**Polar metabolites in cerebrospinal fluid of children with acute lymphoblastic leukemia at diagnosis**

Cerebrospinal fluid was collected by lumbar puncture on the day of diagnosis from children with acute lymphoblastic leukemia enrolled in a treatment trial, before chemotherapy began. Polar metabolites were extracted with methanol and measured by targeted HILIC LC-MS with positive and negative ionization. CSF is a nutrient-poor fluid that leukemia cells must survive in when they spread to the central nervous system.

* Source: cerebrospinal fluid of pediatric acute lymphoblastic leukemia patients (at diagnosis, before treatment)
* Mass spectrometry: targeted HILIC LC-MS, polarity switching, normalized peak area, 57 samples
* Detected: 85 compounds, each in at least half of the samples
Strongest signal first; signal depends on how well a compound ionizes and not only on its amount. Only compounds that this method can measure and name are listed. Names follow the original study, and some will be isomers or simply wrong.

* Creatine — detected in 56 of 57
* Glutamine — detected in 36 of 57
* Creatinine
* Lactic acid — detected in 36 of 57
* Arginine
* Histidine — detected in 56 of 57
* Citric acid — detected in 36 of 57
* Carnitine
* 2-Hydroxyglutaric acid
* Betaine
* Glyceric acid
* Tyrosine
* Alanine
* Threonine
* Tryptophan
* Leucine
* beta-Alanine — detected in 42 of 57
* Methionine
* Phosphocholine
* Isoleucine
* Valine
* Lysine
* Serine
* Asymmetric dimethylarginine — detected in 42 of 57
* myo-Inositol
* Citrulline
* 2-Aminoadipic acid — detected in 42 of 57
* Proline
* Asparagine
* Sorbitol
* cis-Aconitic acid — detected in 36 of 57
* 3-Methyl-2-oxovaleric acid
* 2-Oxoisovaleric acid
* Glucose — detected in 56 of 57
* Mannitol — detected in 36 of 57
* N-Acetylgalactosamine — detected in 36 of 57
* Methionine sulfoxide
* Uric acid — detected in 36 of 57
* Pantothenic acid — detected in 42 of 57
* CAR 4:0
* Xanthine
* Glycerophosphocholine — detected in 50 of 57
* 2-Oxobutyric acid
* Ornithine
* Succinic acid — detected in 56 of 57
* 2-Aminobutyric acid — detected in 55 of 57
* S-Adenosylmethionine — detected in 56 of 57
* Saccharopine — detected in 46 of 57
* Malic acid — detected in 36 of 57
* CAR 3:0
* Cytidine — detected in 36 of 57
* N-Acetyllysine — detected in 42 of 57
* Anserine — detected in 42 of 57
* Pipecolic acid
* Taurine
* Phenylacetylglutamine
* Guanidoacetic acid
* Argininosuccinic acid — detected in 46 of 57
* Arabinose or Xylose — detected in 36 of 57
* Pyridoxal — detected in 56 of 57
* Phosphoethanolamine
* Glycerol 3-phosphate
* Phosphocreatine
* N-Acetylglutamic acid — detected in 56 of 57
* Pseudouridine — detected in 35 of 57
* Nicotinamide
* Pyridoxine — detected in 46 of 57
* 5'-Methylthioadenosine — detected in 46 of 57
* Glycine
* N-Formylmethionine
* Dimethylglycine — detected in 29 of 57
* 3-Phosphoglyceric acid
* Adenosine — detected in 42 of 57
* Guanosine
* Phosphoenolpyruvic acid — detected in 45 of 57
* Guanine — detected in 32 of 57
* S-Adenosylhomocysteine — detected in 55 of 57
* Glutamic acid — detected in 44 of 57
* cAMP — detected in 44 of 57
* Fructose 6-phosphate or Glucose 1-phosphate — detected in 56 of 57
* Cystathionine — detected in 51 of 57
* Aspartic acid — detected in 42 of 57
* Homocitrulline — detected in 34 of 57
* Sucrose — detected in 46 of 57
* Glucose 6-phosphate — detected in 42 of 57

Creatine, glutamine, creatinine and lactate give the strongest signals, with amino acids and small organic acids following, as expected for a low-protein fluid. Peak areas also depend on how well each compound ionizes, so glucose, which is plentiful in CSF, ranks low here and the order is not one of concentration.